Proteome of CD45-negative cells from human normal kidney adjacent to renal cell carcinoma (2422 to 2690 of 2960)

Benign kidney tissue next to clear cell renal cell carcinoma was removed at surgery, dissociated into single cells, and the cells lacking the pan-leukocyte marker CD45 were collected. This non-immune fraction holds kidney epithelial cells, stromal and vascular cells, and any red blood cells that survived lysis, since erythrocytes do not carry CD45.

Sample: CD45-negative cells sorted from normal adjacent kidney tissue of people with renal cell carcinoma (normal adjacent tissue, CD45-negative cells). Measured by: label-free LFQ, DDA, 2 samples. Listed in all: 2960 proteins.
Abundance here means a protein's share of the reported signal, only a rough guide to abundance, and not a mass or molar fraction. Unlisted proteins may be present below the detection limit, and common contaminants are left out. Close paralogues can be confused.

| gene | name | abundance (ppm) | found in |
| --- | --- | --- | --- |
| ATP5MK | ATP synthase F(0) complex subunit k, mitochondrial | 6.9 | 1/2 |
| ARFGEF2 | Brefeldin A-inhibited guanine nucleotide-exchange protein 2 | 6.9 | 2/2 |
| DTX3L | E3 ubiquitin-protein ligase DTX3L | 6.9 | 1/2 |
| CHMP4A | Charged multivesicular body protein 4a | 6.9 | 1/2 |
| FGR | Tyrosine-protein kinase Fgr | 6.9 | 1/2 |
| SNAP23 | Synaptosomal-associated protein 23 | 6.8 | 1/2 |
| PLS1 | Plastin-1 | 6.8 | 2/2 |
| PDE12 | 2',5'-phosphodiesterase 12 | 6.8 | 1/2 |
| PLEKHA5 | Pleckstrin homology domain-containing family A member 5 | 6.8 | 1/2 |
| DOCK11 | Dedicator of cytokinesis protein 11 | 6.7 | 1/2 |
| ZNF638 | Zinc finger protein 638 | 6.7 | 2/2 |
| GIPC2 | PDZ domain-containing protein GIPC2 | 6.7 | 1/2 |
| TRIM2 | Tripartite motif-containing protein 2 | 6.6 | 1/2 |
| COPS7A | COP9 signalosome complex subunit 7a | 6.6 | 2/2 |
| RRAS2 | Ras-related protein R-Ras2 | 6.6 | 1/2 |
| PLEKHO2 | Pleckstrin homology domain-containing family O member 2 | 6.6 | 1/2 |
| THOC3 | THO complex subunit 3 | 6.6 | 2/2 |
| ROCK2 | Rho-associated protein kinase 2 | 6.6 | 2/2 |
| RDH14 | Retinol dehydrogenase 14 | 6.6 | 2/2 |
| UBXN6 | UBX domain-containing protein 6 | 6.6 | 2/2 |
| MRPL37 | Large ribosomal subunit protein mL37 | 6.6 | 1/2 |
| GGACT | Gamma-glutamylaminecyclotransferase | 6.6 | 1/2 |
| CROT | Peroxisomal carnitine O-octanoyltransferase | 6.6 | 2/2 |
| OXSM | 3-oxoacyl-[acyl-carrier-protein] synthase, mitochondrial | 6.5 | 1/2 |
| DNAJC11 | DnaJ homolog subfamily C member 11 | 6.5 | 1/2 |
| SNX4 | Sorting nexin-4 | 6.5 | 2/2 |
| MPP1 | 55 kDa erythrocyte membrane protein | 6.5 | 2/2 |
| GOLPH3 | Golgi phosphoprotein 3 | 6.5 | 2/2 |
| MTCH1 | Mitochondrial carrier homolog 1 | 6.4 | 2/2 |
| PPP1R12B | Protein phosphatase 1 regulatory subunit 12B | 6.4 | 2/2 |
| SUGT1 | Protein SGT1 homolog | 6.4 | 1/2 |
| TIMM8B | Mitochondrial import inner membrane translocase subunit Tim8 B | 6.4 | 1/2 |
| WBP2 | WW domain-binding protein 2 | 6.4 | 2/2 |
| STAT6 | Signal transducer and activator of transcription 6 | 6.4 | 2/2 |
| RAB8B | Ras-related protein Rab-8B | 6.4 | 1/2 |
| SYAP1 | Synapse-associated protein 1 | 6.4 | 1/2 |
| MRPL17 | Large ribosomal subunit protein bL17m | 6.3 | 2/2 |
| HSPB8 | Heat shock protein beta-8 | 6.3 | 1/2 |
| DERA | Deoxyribose-phosphate aldolase | 6.3 | 2/2 |
| RBPMS | RNA-binding protein with multiple splicing | 6.3 | 1/2 |
| MRPL30 | Large ribosomal subunit protein uL30m | 6.3 | 1/2 |
| SEC61G | Protein transport protein Sec61 subunit gamma | 6.3 | 2/2 |
| DDX3Y | ATP-dependent RNA helicase DDX3Y | 6.3 | 2/2 |
| CYFIP1 | Cytoplasmic FMR1-interacting protein 1 | 6.2 | 1/2 |
| TCEA3 | Transcription elongation factor A protein 3 | 6.2 | 1/2 |
| DHODH | Dihydroorotate dehydrogenase (quinone), mitochondrial | 6.2 | 1/2 |
| CCS | Copper chaperone for superoxide dismutase | 6.2 | 1/2 |
| GIGYF2 | GRB10-interacting GYF protein 2 | 6.1 | 2/2 |
| SLC7A8 | Large neutral amino acids transporter small subunit 2 | 6.1 | 1/2 |
| MAP2K2 | Dual specificity mitogen-activated protein kinase kinase 2 | 6.1 | 2/2 |
| CHTOP | Chromatin target of PRMT1 protein | 6.1 | 1/2 |
| AGL | Glycogen debranching enzyme | 6.1 | 2/2 |
| EIF2A | Eukaryotic translation initiation factor 2A | 6.1 | 2/2 |
| EXOC7 | Exocyst complex component 7 | 6.1 | 2/2 |
| DRG1 | Developmentally-regulated GTP-binding protein 1 | 6 | 1/2 |
| GFM2 | Ribosome-releasing factor 2, mitochondrial | 6 | 2/2 |
| IAH1 | Isoamyl acetate-hydrolyzing esterase 1 homolog | 6 | 2/2 |
| PDAP1 | 28 kDa heat- and acid-stable phosphoprotein | 6 | 2/2 |
| MISP3 | Uncharacterized protein MISP3 | 6 | 2/2 |
| TIMP1 | Metalloproteinase inhibitor 1 | 6 | 2/2 |
| GBP1 | Guanylate-binding protein 1 | 6 | 1/2 |
| ZMPSTE24 | CAAX prenyl protease 1 homolog | 6 | 1/2 |
| ARL3 | ADP-ribosylation factor-like protein 3 | 5.9 | 2/2 |
| PPIH | Peptidyl-prolyl cis-trans isomerase H | 5.9 | 2/2 |
| CDV3 | Protein CDV3 homolog | 5.9 | 1/2 |
| NUP85 | Nuclear pore complex protein Nup85 | 5.9 | 1/2 |
| GPS1 | COP9 signalosome complex subunit 1 | 5.9 | 1/2 |
| SCLY | Selenocysteine lyase | 5.9 | 2/2 |
| SLC35A4 | SLC35A4 upstream open reading frame protein | 5.9 | 1/2 |
| HS1BP3 | HCLS1-binding protein 3 | 5.9 | 2/2 |
| ARHGEF2 | Rho guanine nucleotide exchange factor 2 | 5.9 | 2/2 |
| CLTRN | Collectrin | 5.9 | 1/2 |
| ANKFY1 | Rabankyrin-5 | 5.9 | 2/2 |
| TCEA1/TCEA2 | Transcription elongation factor A protein 1 | 5.9 | 1/2 |
| SUPV3L1 | ATP-dependent RNA helicase SUPV3L1, mitochondrial | 5.8 | 2/2 |
| UFD1 | Ubiquitin recognition factor in ER-associated degradation protein 1 | 5.8 | 2/2 |
| YARS2 | Tyrosine--tRNA ligase, mitochondrial | 5.8 | 2/2 |
| ZFR | Zinc finger RNA-binding protein | 5.8 | 1/2 |
| CCDC12 | Coiled-coil domain-containing protein 12 | 5.8 | 2/2 |
| CCDC22 | Coiled-coil domain-containing protein 22 | 5.8 | 2/2 |
| SEC61A1 | Protein transport protein Sec61 subunit alpha isoform 1 | 5.7 | 1/2 |
| RAB32 | Ras-related protein Rab-32 | 5.7 | 1/2 |
| TECR | Very-long-chain enoyl-CoA reductase | 5.7 | 1/2 |
| F9 | Coagulation factor IX | 5.6 | 1/2 |
| SYMPK | Symplekin | 5.6 | 2/2 |
| RPL38 | Large ribosomal subunit protein eL38 | 5.6 | 2/2 |
| ITPRID2 | Protein ITPRID2 | 5.6 | 2/2 |
| FBN1 | Fibrillin-1 | 5.6 | 1/2 |
| YARS1 | Tyrosine--tRNA ligase, cytoplasmic | 5.6 | 1/2 |
| RMDN2 | Regulator of microtubule dynamics protein 2 | 5.5 | 1/2 |
| PAPSS1 | Bifunctional 3'-phosphoadenosine 5'-phosphosulfate synthase 1 | 5.5 | 2/2 |
| ATG7 | Ubiquitin-like modifier-activating enzyme ATG7 | 5.5 | 2/2 |
| DDRGK1 | DDRGK domain-containing protein 1 | 5.4 | 2/2 |
| TMX1 | Thioredoxin-related transmembrane protein 1 | 5.4 | 1/2 |
| TIMM10B | Mitochondrial import inner membrane translocase subunit Tim10 B | 5.4 | 2/2 |
| HCK | Tyrosine-protein kinase HCK | 5.4 | 2/2 |
| UBE2M | NEDD8-conjugating enzyme Ubc12 | 5.4 | 1/2 |
| RALA | Ras-related protein Ral-A | 5.4 | 1/2 |
| IRF2BP2 | Interferon regulatory factor 2-binding protein 2 | 5.3 | 1/2 |
| PAK4 | Serine/threonine-protein kinase PAK 4 | 5.3 | 2/2 |
| BRD4 | Bromodomain-containing protein 4 | 5.3 | 2/2 |
| RTCA | RNA 3'-terminal phosphate cyclase | 5.3 | 2/2 |
| HOOK1 | Protein Hook homolog 1 | 5.3 | 1/2 |
| SVIL | Supervillin | 5.3 | 1/2 |
| PON2 | Serum paraoxonase/arylesterase 2 | 5.3 | 2/2 |
| WDR82 | WD repeat-containing protein 82 | 5.3 | 1/2 |
| EVPL | Envoplakin | 5.3 | 2/2 |
| CLIC5/CLIC6 | Chloride intracellular channel protein 5 | 5.3 | 2/2 |
| SPINK1 | Serine protease inhibitor Kazal-type 1 | 5.3 | 1/2 |
| CTNNBL1 | Beta-catenin-like protein 1 | 5.3 | 2/2 |
| MAN1A1 | Mannosyl-oligosaccharide 1,2-alpha-mannosidase IA | 5.2 | 1/2 |
| KLKB1 | Plasma kallikrein | 5.2 | 1/2 |
| STX4 | Syntaxin-4 | 5.2 | 1/2 |
| EIF4G2 | Eukaryotic translation initiation factor 4 gamma 2 | 5.2 | 2/2 |
| RNASE4 | Ribonuclease 4 | 5.2 | 1/2 |
| DR1 | Protein Dr1 | 5.2 | 1/2 |
| OVCA2 | Esterase OVCA2 | 5.2 | 1/2 |
| EPS8 | Epidermal growth factor receptor kinase substrate 8 | 5.2 | 2/2 |
| NLN | Neurolysin, mitochondrial | 5.2 | 2/2 |
| SMIM24 | Small integral membrane protein 24 | 5.2 | 1/2 |
| STING1 | Stimulator of interferon genes protein | 5.1 | 1/2 |
| KHDRBS3 | KH domain-containing, RNA-binding, signal transduction-associated protein 3 | 5.1 | 2/2 |
| TOR1A | Torsin-1A | 5.1 | 2/2 |
| MRPS5 | Small ribosomal subunit protein uS5m | 5.1 | 1/2 |
| OAS2 | 2'-5'-oligoadenylate synthase 2 | 5.1 | 2/2 |
| VAMP7 | Vesicle-associated membrane protein 7 | 5 | 1/2 |
| TMEM126A | Transmembrane protein 126A | 5 | 1/2 |
| RBM15 | RNA-binding protein 15 | 5 | 2/2 |
| SLC12A7/SLC12A5 | Solute carrier family 12 member 7 | 5 | 1/2 |
| PTPN1 | Tyrosine-protein phosphatase non-receptor type 1 | 5 | 1/2 |
| DDX18 | ATP-dependent RNA helicase DDX18 | 5 | 1/2 |
| NBAS | NBAS subunit of NRZ tethering complex | 5 | 2/2 |
| CPPED1 | Serine/threonine-protein phosphatase CPPED1 | 5 | 1/2 |
| MRPL21 | Large ribosomal subunit protein bL21m | 4.9 | 2/2 |
| FOXK1 | Forkhead box protein K1 | 4.9 | 1/2 |
| AP2S1 | AP-2 complex subunit sigma | 4.9 | 1/2 |
| PNPLA6 | Patatin-like phospholipase domain-containing protein 6 | 4.9 | 2/2 |
| MTRES1 | Mitochondrial transcription rescue factor 1 | 4.9 | 2/2 |
| MCTS1 | Malignant T-cell-amplified sequence 1 | 4.9 | 1/2 |
| GATAD2B | Transcriptional repressor p66-beta | 4.9 | 1/2 |
| FKBP15 | FK506-binding protein 15 | 4.9 | 1/2 |
| ABI3 | ABI gene family member 3 | 4.8 | 1/2 |
| MPDU1 | Mannose-P-dolichol utilization defect 1 protein | 4.8 | 2/2 |
| EPB41 | Protein 4.1 | 4.8 | 1/2 |
| LEMD2 | LEM domain-containing protein 2 | 4.8 | 1/2 |
| AGT | Angiotensinogen | 4.8 | 1/2 |
| ARMC10 | Armadillo repeat-containing protein 10 | 4.8 | 2/2 |
| MRPL9 | Large ribosomal subunit protein bL9m | 4.7 | 1/2 |
| ACE2 | Angiotensin-converting enzyme 2 | 4.7 | 1/2 |
| SCFD2 | Sec1 family domain-containing protein 2 | 4.7 | 2/2 |
| SDHC | Succinate dehydrogenase cytochrome b560 subunit, mitochondrial | 4.7 | 1/2 |
| ERGIC1 | Endoplasmic reticulum-Golgi intermediate compartment protein 1 | 4.7 | 1/2 |
| TMX3 | Protein disulfide-isomerase TMX3 | 4.6 | 1/2 |
| BPGM | Bisphosphoglycerate mutase | 4.6 | 1/2 |
| GTF2F2 | General transcription factor IIF subunit 2 | 4.6 | 2/2 |
| SQSTM1 | Sequestosome-1 | 4.6 | 2/2 |
| ZRANB2 | Zinc finger Ran-binding domain-containing protein 2 | 4.6 | 1/2 |
| ERLEC1 | Endoplasmic reticulum lectin 1 | 4.5 | 2/2 |
| CUX1 | Homeobox protein cut-like 1 | 4.5 | 1/2 |
| IMPDH2 | Inosine-5'-monophosphate dehydrogenase 2 | 4.5 | 1/2 |
| PDCD10 | Programmed cell death protein 10 | 4.5 | 1/2 |
| ENOPH1 | Enolase-phosphatase E1 | 4.5 | 2/2 |
| ADSS2 | Adenylosuccinate synthetase isozyme 2 | 4.4 | 2/2 |
| PDLIM2 | PDZ and LIM domain protein 2 | 4.4 | 1/2 |
| NIF3L1 | NIF3-like protein 1 | 4.4 | 1/2 |
| NUP88 | Nuclear pore complex protein Nup88 | 4.4 | 2/2 |
| PTCD3 | Small ribosomal subunit protein mS39 | 4.4 | 1/2 |
| QRICH1 | Transcriptional regulator QRICH1 | 4.4 | 2/2 |
| DDB2 | DNA damage-binding protein 2 | 4.3 | 2/2 |
| HEBP2 | Heme-binding protein 2 | 4.3 | 1/2 |
| COMMD3 | COMM domain-containing protein 3 | 4.3 | 2/2 |
| CDS2 | Phosphatidate cytidylyltransferase 2 | 4.3 | 1/2 |
| ARMT1 | Damage-control phosphatase ARMT1 | 4.3 | 1/2 |
| BAZ1B | Tyrosine-protein kinase BAZ1B | 4.3 | 1/2 |
| G3BP2 | Ras GTPase-activating protein-binding protein 2 | 4.3 | 1/2 |
| PREB | Guanine nucleotide-exchange factor SEC12 | 4.3 | 1/2 |
| CUL1 | Cullin-1 | 4.3 | 1/2 |
| BAIAP2 | BAR/IMD domain-containing adapter protein 2 | 4.3 | 2/2 |
| NRBP1 | Nuclear receptor-binding protein | 4.2 | 2/2 |
| PEF1 | Peflin | 4.2 | 2/2 |
| GHITM | Growth hormone-inducible transmembrane protein | 4.2 | 2/2 |
| FNTA | Protein farnesyltransferase/geranylgeranyltransferase type-1 subunit alpha | 4.2 | 2/2 |
| GZMA | Granzyme A | 4.2 | 1/2 |
| ASL | Argininosuccinate lyase | 4.2 | 2/2 |
| PRMT5 | Protein arginine N-methyltransferase 5 | 4.2 | 2/2 |
| CCDC90B | Coiled-coil domain-containing protein 90B, mitochondrial | 4.2 | 1/2 |
| MTA1 | Metastasis-associated protein MTA1 | 4.2 | 2/2 |
| PTGR2 | Prostaglandin reductase 2 | 4.1 | 1/2 |
| PDS5A | Sister chromatid cohesion protein PDS5 homolog A | 4.1 | 2/2 |
| RABL6 | Rab-like protein 6 | 4.1 | 1/2 |
| SRPRA | Signal recognition particle receptor subunit alpha | 4.1 | 1/2 |
| MRPL58 | Large ribosomal subunit protein mL62 | 4.1 | 1/2 |
| OPLAH | 5-oxoprolinase | 4.1 | 2/2 |
| MRPL28 | Large ribosomal subunit protein bL28m | 4.1 | 1/2 |
| DCTN6 | Dynactin subunit 6 | 4 | 1/2 |
| MRRF | Ribosome-recycling factor, mitochondrial | 4 | 1/2 |
| C8B | Complement component C8 beta chain | 4 | 2/2 |
| RELA | Transcription factor p65 | 4 | 1/2 |
| F10 | Coagulation factor X | 4 | 1/2 |
| VPS35L | VPS35 endosomal protein-sorting factor-like | 4 | 2/2 |
| ARSA | Arylsulfatase A | 4 | 2/2 |
| AGFG1 | Arf-GAP domain and FG repeat-containing protein 1 | 4 | 1/2 |
| STT3B | Dolichyl-diphosphooligosaccharide--protein glycosyltransferase subunit STT3B | 4 | 1/2 |
| NLRX1 | NLR family member X1 | 4 | 1/2 |
| POLR2H | DNA-directed RNA polymerases I, II, and III subunit RPABC3 | 4 | 2/2 |
| NUP214 | Nuclear pore complex protein Nup214 | 4 | 2/2 |
| SLC27A3 | Long-chain fatty acid transport protein 3 | 4 | 2/2 |
| FN3K | Fructosamine-3-kinase | 3.9 | 1/2 |
| PTPN12 | Tyrosine-protein phosphatase non-receptor type 12 | 3.9 | 2/2 |
| PARS2 | Probable proline--tRNA ligase, mitochondrial | 3.9 | 1/2 |
| GLA | Alpha-galactosidase A | 3.9 | 1/2 |
| GSTT1 | Glutathione S-transferase theta-1 | 3.9 | 1/2 |
| MRPL33 | Large ribosomal subunit protein bL33m | 3.9 | 1/2 |
| KLC4 | Kinesin light chain 4 | 3.9 | 1/2 |
| GGA1/GGA2/GGA3 | ADP-ribosylation factor-binding protein GGA1 | 3.9 | 2/2 |
| RAVER1 | Ribonucleoprotein PTB-binding 1 | 3.9 | 1/2 |
| SPARC | SPARC | 3.8 | 2/2 |
| MIA3 | Transport and Golgi organization protein 1 homolog | 3.8 | 1/2 |
| TRIM47 | E3 ubiquitin-protein ligase TRIM47 | 3.8 | 1/2 |
| TUBG2/TUBG1 | Tubulin gamma-2 chain | 3.8 | 1/2 |
| SEC62 | Translocation protein SEC62 | 3.8 | 1/2 |
| ABCE1 | ATP-binding cassette sub-family E member 1 | 3.8 | 1/2 |
| ENG | Endoglin | 3.8 | 1/2 |
| CRNKL1 | Crooked neck-like protein 1 | 3.7 | 2/2 |
| ADSL | Adenylosuccinate lyase | 3.7 | 1/2 |
| THOC2 | THO complex subunit 2 | 3.7 | 2/2 |
| DOCK6 | Dedicator of cytokinesis protein 6 | 3.7 | 2/2 |
| MRPL48 | Large ribosomal subunit protein mL48 | 3.7 | 1/2 |
| OSBPL8 | Oxysterol-binding protein-related protein 8 | 3.7 | 1/2 |
| CPSF3 | Cleavage and polyadenylation specificity factor subunit 3 | 3.7 | 1/2 |
| RFC4 | Replication factor C subunit 4 | 3.6 | 2/2 |
| PRKAR2B | cAMP-dependent protein kinase type II-beta regulatory subunit | 3.6 | 1/2 |
| ENPP4 | Bis(5'-adenosyl)-triphosphatase ENPP4 | 3.6 | 1/2 |
| POGLUT3 | Protein O-glucosyltransferase 3 | 3.6 | 2/2 |
| STXBP1 | Syntaxin-binding protein 1 | 3.6 | 2/2 |
| NCEH1 | Neutral cholesterol ester hydrolase 1 | 3.6 | 2/2 |
| EML4 | Echinoderm microtubule-associated protein-like 4 | 3.6 | 1/2 |
| UGT1A6 | UDP-glucuronosyltransferase 1A6 | 3.6 | 1/2 |
| MAP2K3 | Dual specificity mitogen-activated protein kinase kinase 3 | 3.6 | 2/2 |
| WDR43 | WD repeat-containing protein 43 | 3.5 | 1/2 |
| NCBP1 | Nuclear cap-binding protein subunit 1 | 3.5 | 2/2 |
| ZBTB20 | Zinc finger and BTB domain-containing protein 20 | 3.5 | 1/2 |
| PPP2R5A | Serine/threonine-protein phosphatase 2A 56 kDa regulatory subunit alpha isoform | 3.5 | 1/2 |
| STIM1 | Stromal interaction molecule 1 | 3.5 | 1/2 |
| EPB41L5/EPB41L4B | Band 4.1-like protein 5 | 3.5 | 2/2 |
| RBP1 | Retinol-binding protein 1 | 3.5 | 1/2 |
| AARS2 | Alanine--tRNA ligase, mitochondrial | 3.5 | 2/2 |
| CA5B | Carbonic anhydrase 5B, mitochondrial | 3.5 | 1/2 |
| TMEM33 | Transmembrane protein 33 | 3.5 | 1/2 |
| SLC9A9 | Sodium/hydrogen exchanger 9 | 3.4 | 1/2 |
| SP1 | Transcription factor Sp1 | 3.4 | 1/2 |
| MT-ND4 | NADH-ubiquinone oxidoreductase chain 4 | 3.4 | 2/2 |
| H6PD | GDH/6PGL endoplasmic bifunctional protein | 3.4 | 2/2 |
| ABCB1 | ATP-dependent translocase ABCB1 | 3.4 | 1/2 |
| ARG2 | Arginase-2, mitochondrial | 3.4 | 1/2 |
| STAG2 | Cohesin subunit SA-2 | 3.4 | 2/2 |
| IGHV5-51/IGHV5-10-1 | Immunoglobulin heavy variable 5-51 | 3.4 | 1/2 |
| ARL8A | ADP-ribosylation factor-like protein 8A | 3.4 | 1/2 |
| PRKACB | cAMP-dependent protein kinase catalytic subunit beta | 3.4 | 1/2 |
| GMPS | GMP synthase [glutamine-hydrolyzing] | 3.4 | 1/2 |
| KDSR | 3-ketodihydrosphingosine reductase | 3.4 | 1/2 |
| PALMD | Palmdelphin | 3.4 | 1/2 |
| CCDC88B | Coiled-coil domain-containing protein 88B | 3.4 | 1/2 |
| THEM4 | Acyl-coenzyme A thioesterase THEM4 | 3.3 | 1/2 |
| KMO | Kynurenine 3-monooxygenase | 3.3 | 2/2 |
| ADPGK | ADP-dependent glucokinase | 3.3 | 1/2 |
| POU3F3/POU5F1B/POU5F1/… | POU domain, class 3, transcription factor 3 | 3.3 | 1/2 |
| ZFPL1 | Zinc finger protein-like 1 | 3.3 | 1/2 |
| CELF1 | CUGBP Elav-like family member 1 | 3.3 | 2/2 |